Bos taurus FKBP8 – Peptidylprolyl isomerase

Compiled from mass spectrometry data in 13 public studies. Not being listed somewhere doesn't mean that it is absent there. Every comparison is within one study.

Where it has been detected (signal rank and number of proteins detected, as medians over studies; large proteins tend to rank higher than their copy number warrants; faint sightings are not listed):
- myoblasts — rank 790 of 4800 (1 study)
- 4-6 cell embryo — rank 480 of 1600 (1 study)
- MDBK cells — rank 890 of 3100 (1 study)
- granulosa cells — rank 1100 of 4100 (1 study)
- MDBK cells (Bos taurus with Caprine alphaherpesvirus 1) — rank 960 of 3100 (1 study)
- embryo — rank 720 of 1700 (1 study)
- 8-12 cell embryo — rank 730 of 1600 (1 study)
- cumulus cells — rank 980 of 2100 (1 study)
- blastocyst — rank 1100 of 2200 (2 studies, 850 to 1300)
- testis — rank 1600 of 4400 (1 study)
- arcuate nucleus — rank 1800 of 4300 (1 study)
- kidney — rank 2100 of 5200 (1 study)
- rumen epithelium — rank 1700 of 3000 (1 study)
- anterior pituitary — rank 2200 of 3800 (1 study)

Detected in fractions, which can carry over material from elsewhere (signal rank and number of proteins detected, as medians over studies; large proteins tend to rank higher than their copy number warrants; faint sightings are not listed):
- rod outer segments, membranes — rank 820 of 2900 (1 study)